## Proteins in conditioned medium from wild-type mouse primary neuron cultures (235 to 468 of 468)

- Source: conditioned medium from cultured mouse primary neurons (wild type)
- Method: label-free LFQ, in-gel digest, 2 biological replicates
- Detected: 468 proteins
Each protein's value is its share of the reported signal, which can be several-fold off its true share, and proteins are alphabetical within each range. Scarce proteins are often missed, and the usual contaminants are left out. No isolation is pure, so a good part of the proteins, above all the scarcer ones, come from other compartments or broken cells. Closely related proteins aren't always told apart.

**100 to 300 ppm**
Gene	Description
Acot7	Cytosolic acyl coenzyme A thioester hydrolase
Ahcy	Adenosylhomocysteinase
Anp32a	Acidic leucine-rich nuclear phosphoprotein 32 family member A
Apex1	DNA repair nuclease/redox regulator APEX1
Arpc5	Actin-related protein 2/3 complex subunit 5
Cachd1	VWFA and cache domain-containing protein 1
Calb2	Calretinin
Cnpy2	Protein canopy homolog 2
Cops4	COP9 signalosome complex subunit 4
Crym	Ketimine reductase mu-crystallin
Ctsd	Cathepsin D
Cyrib	CYFIP-related Rac1 interactor B
Ddah1	N(G),N(G)-dimethylarginine dimethylaminohydrolase 1
Dynlrb1	Dynein light chain roadblock-type 1
Eef1d	Elongation factor 1-delta
Eif2s1	Eukaryotic translation initiation factor 2 subunit 1
Eif3f	Eukaryotic translation initiation factor 3 subunit F
Eif3i	Eukaryotic translation initiation factor 3 subunit I
Glod4	Glyoxalase domain-containing protein 4
Gpc1	Glypican-1
Hnrnpc	Heterogeneous nuclear ribonucleoproteins C1/C2
Impa1	Inositol monophosphatase 1
Ipo7	Importin-7
Itm2b	Integral membrane protein 2B
Lcp1	Plastin-2
Lrrc4b	Leucine-rich repeat-containing protein 4B
Myg1	MYG1 exonuclease
Pa2g4	Proliferation-associated protein 2G4
Pcbp2	Poly(rC)-binding protein 2
Pcna	Proliferating cell nuclear antigen
Pfdn1	Prefoldin subunit 1
Pgd	6-phosphogluconate dehydrogenase, decarboxylating
Pkm	Pyruvate kinase PKM
Pkp1	Plakophilin-1
Ppa1	Inorganic pyrophosphatase
Ppp1ca	Serine/threonine-protein phosphatase PP1-alpha catalytic subunit
Prkaca	cAMP-dependent protein kinase catalytic subunit alpha
Psmd13	26S proteasome non-ATPase regulatory subunit 13
Psmd6	26S proteasome non-ATPase regulatory subunit 6
Psme1	Proteasome activator complex subunit 1
Ptbp2	Polypyrimidine tract-binding protein 2
Rab1a/Rab1b	Ras-related protein Rab-1A
Rab6b/Rab6a/Rab39a	Ras-related protein Rab-6B
Rab7a	Ras-related protein Rab-7a
Rpl10a	Large ribosomal subunit protein uL1
Rplp0	Large ribosomal subunit protein uL10
Rps14	Small ribosomal subunit protein uS11
Rps16	Small ribosomal subunit protein uS9
Rps20	Small ribosomal subunit protein uS10
Sdf4	45 kDa calcium-binding protein
Serpine2	Glia-derived nexin
Srsf1	Serine/arginine-rich splicing factor 1
Srsf2	Serine/arginine-rich splicing factor 2
Strap	Serine-threonine kinase receptor-associated protein
Tjp2	Tight junction protein 2
Tkt	Transketolase
Trim28	Transcription intermediary factor 1-beta
Tsn	Translin
Tspan7	Tetraspanin-7
Uchl3/Uchl4	Ubiquitin carboxyl-terminal hydrolase isozyme L3

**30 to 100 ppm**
Gene	Protein name
Actr1a	Alpha-centractin
Actr3	Actin-related protein 3
Adprs	ADP-ribosylhydrolase ARH3
Ap1s1	AP-1 complex subunit sigma-1A
Ap2b1	AP-2 complex subunit beta
Aprt	Adenine phosphoribosyltransferase
Bcat1	Branched-chain-amino-acid aminotransferase, cytosolic
Bmp1/Tll2	Bone morphogenetic protein 1
Bpnt1	3'(2'),5'-bisphosphate nucleotidase 1
Bzw2	eIF5-mimic protein 1
Capza1	F-actin-capping protein subunit alpha-1
Casp3	Caspase-3
Cbr1	Carbonyl reductase [NADPH] 1
Cct8	T-complex protein 1 subunit theta
Cdh13	Cadherin-13
Cmpk1	UMP-CMP kinase
Col1a1	Collagen alpha-1(I) chain
Copa	Coatomer subunit alpha
Cops3	COP9 signalosome complex subunit 3
Copz1	Coatomer subunit zeta-1
Coro1c	Coronin-1C
Crmp1	Dihydropyrimidinase-related protein 1
Cse1l	Exportin-2
Ctsz	Cathepsin Z
Cyb5a	Cytochrome b5
Cyct	Cytochrome c, testis-specific
Dchs1	Protocadherin-16
Ddx39b/Ddx39a	Spliceosome RNA helicase Ddx39b
Dnajb11	DnaJ homolog subfamily B member 11
Dnajc8	DnaJ homolog subfamily C member 8
Dpysl3	Dihydropyrimidinase-related protein 3
Dync1h1	Cytoplasmic dynein 1 heavy chain 1
Eef1b	Elongation factor 1-beta
Efhd2	EF-hand domain-containing protein D2
Eif4a2	Eukaryotic initiation factor 4A-II
Eif4g1	Eukaryotic translation initiation factor 4 gamma 1
Eif5a/Eif5a2	Eukaryotic translation initiation factor 5A-1
Elob	Elongin-B
Eloc	Elongin-C
Erp29	Endoplasmic reticulum resident protein 29
Fbln1	Fibulin-1
Fjx1	Four-jointed box protein 1
Fkbp3	Peptidyl-prolyl cis-trans isomerase FKBP3
Fubp1	Far upstream element-binding protein 1
Gdi1	Rab GDP dissociation inhibitor alpha
Gfus	GDP-L-fucose synthase
Glo1	Lactoylglutathione lyase
Gm2a	Ganglioside GM2 activator
Gmfb/Gmfg	Glia maturation factor beta
Gnao1	Guanine nucleotide-binding protein G(o) subunit alpha
Gsdma/Gsdma2	Gasdermin-A
H1-1	Histone H1.1
Hdgf	Hepatoma-derived growth factor
Hgfac	Hepatocyte growth factor activator serine protease
Hnrnpu	Heterogeneous nuclear ribonucleoprotein U
Hspa5	Endoplasmic reticulum chaperone BiP
Hspg2	Basement membrane-specific heparan sulfate proteoglycan core protein
Igsf8	Immunoglobulin superfamily member 8
Ilf3	Interleukin enhancer-binding factor 3
Ina	Alpha-internexin
Inhbb	Inhibin beta B chain
Isoc1	Isochorismatase domain-containing protein 1
Kpnb1	Importin subunit beta-1
Lpl	Lipoprotein lipase
Nans	N-acetylneuraminate-9-phosphate synthase
Nrdc	Nardilysin
Otub1	Ubiquitin thioesterase OTUB1
P4hb	Protein disulfide-isomerase
Pafah1b2	Platelet-activating factor acetylhydrolase IB subunit alpha2
Pafah1b3	Platelet-activating factor acetylhydrolase IB subunit alpha1
Park7	Parkinson disease protein 7 homolog
Pcbp1	Poly(rC)-binding protein 1
Pcdh8	Protocadherin-8
Pdia3	Protein disulfide-isomerase A3
Pdia6	Protein disulfide-isomerase A6
Pdxp	Chronophin
Pfas	Phosphoribosylformylglycinamidine synthase
Pfdn2	Prefoldin subunit 2
Pgls	6-phosphogluconolactonase
Phgdh	D-3-phosphoglycerate dehydrogenase
Pitpna	Phosphatidylinositol transfer protein alpha isoform
Ppid	Peptidyl-prolyl cis-trans isomerase D
Ppm1a/Ppm1b	Protein phosphatase 1A
Ppp1r14b	Protein phosphatase 1 regulatory subunit 14B
Prdx6	Peroxiredoxin-6
Prkar2b	cAMP-dependent protein kinase type II-beta regulatory subunit
Psmd11	26S proteasome non-ATPase regulatory subunit 11
Psme2	Proteasome activator complex subunit 2
Psph	Phosphoserine phosphatase
Ptbp1	Polypyrimidine tract-binding protein 1
Ptgfrn	Prostaglandin F2 receptor negative regulator
Ptpa	Serine/threonine-protein phosphatase 2A activator
Puf60	Poly(U)-binding-splicing factor PUF60
Qpct	Glutaminyl-peptide cyclotransferase
Rab14	Ras-related protein Rab-14
Rab2a/Rab2b	Ras-related protein Rab-2A
Ranbp1	Ran-specific GTPase-activating protein
Rap1b/Rap1a	Ras-related protein Rap-1b
Rgma	Repulsive guidance molecule A
Robo1	Roundabout homolog 1
Rpl13a	Large ribosomal subunit protein uL13
Rpl27	Large ribosomal subunit protein eL27
Rpl6	Large ribosomal subunit protein eL6
Rps28	Small ribosomal subunit protein eS28
Septin2	Septin-2
Sez6l2	Seizure 6-like protein 2
Sfn	14-3-3 protein sigma
Sfpq	Splicing factor, proline- and glutamine-rich
Sgta	Small glutamine-rich tetratricopeptide repeat-containing protein alpha
Sh3gl2/Sh3gl1	Endophilin-A1
Sptbn1	Spectrin beta chain, non-erythrocytic 1
Srm	Spermidine synthase
Srsf7/Srsf3	Serine/arginine-rich splicing factor 7
St8sia2	Alpha-2,8-sialyltransferase 8B
Sumo1	Small ubiquitin-related modifier 1
Syncrip	Heterogeneous nuclear ribonucleoprotein Q
Tagln2	Transgelin-2
Thbs1	Thrombospondin-1
Tpi1	Triosephosphate isomerase
Tpm4	Tropomyosin alpha-4 chain
Trnt1	CCA tRNA nucleotidyltransferase 1, mitochondrial
Twf1	Twinfilin-1
Txndc12	Thioredoxin domain-containing protein 12
Ube2d1	Ubiquitin-conjugating enzyme E2 D1
Ube2k	Ubiquitin-conjugating enzyme E2 K
Ube2l3	Ubiquitin-conjugating enzyme E2 L3
Vps26b	Vacuolar protein sorting-associated protein 26B
Ykt6	Synaptobrevin homolog YKT6

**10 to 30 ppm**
Symbol	Protein name
Acyp1	Acylphosphatase-1
Adss2	Adenylosuccinate synthetase isozyme 2
Ap1b1	AP-1 complex subunit beta-1
Ap1m1	AP-1 complex subunit mu-1
Cct6a	T-complex protein 1 subunit zeta
Cops5	COP9 signalosome complex subunit 5
Cpb2	Carboxypeptidase B2
Dctn2	Dynactin subunit 2
Ddah2	Putative hydrolase DDAH2
Dhx9	ATP-dependent RNA helicase A
Eno2	Gamma-enolase
Epha4/Epha5/Epha3	Ephrin type-A receptor 4
Flna	Filamin-A
Glipr2	Golgi-associated plant pathogenesis-related protein 1
Gpi	Glucose-6-phosphate isomerase
Hal	Histidine ammonia-lyase
Hdgfl3	Hepatoma-derived growth factor-related protein 3
Ipo9	Importin-9
Irgq	Immunity-related GTPase family Q protein
Kif5c/Kif5b/Kif5a	Kinesin heavy chain isoform 5C
L1cam	Neural cell adhesion molecule L1
Map2	Microtubule-associated protein 2
Mapt	Microtubule-associated protein tau
Msn/Rdx/Ezr	Moesin
Napa	Alpha-soluble NSF attachment protein
Ncam2	Neural cell adhesion molecule 2
Nptxr	Neuronal pentraxin receptor
Nrp1	Neuropilin-1
Pabpn1	Polyadenylate-binding protein 2
Pdcd5	Programmed cell death protein 5
Pfdn4	Prefoldin subunit 4
Pfdn5	Prefoldin subunit 5
Ptprs	Receptor-type tyrosine-protein phosphatase S
Rgmb	Repulsive guidance molecule B
Rps8	Small ribosomal subunit protein eS8
Septin11	Septin-11
Sf3b1	Splicing factor 3B subunit 1
Tardbp	TAR DNA-binding protein 43
Thumpd1	THUMP domain-containing protein 1
Uchl5	Ubiquitin carboxyl-terminal hydrolase isozyme L5

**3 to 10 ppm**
Gene name	Description
Ak2	Adenylate kinase 2, mitochondrial
Cbx1	Chromobox protein homolog 1
Cope	Coatomer subunit epsilon
Lmna	Prelamin-A/C
Snrpa1	U2 small nuclear ribonucleoprotein A'
Snrpb/Snrpn	Small nuclear ribonucleoprotein-associated protein B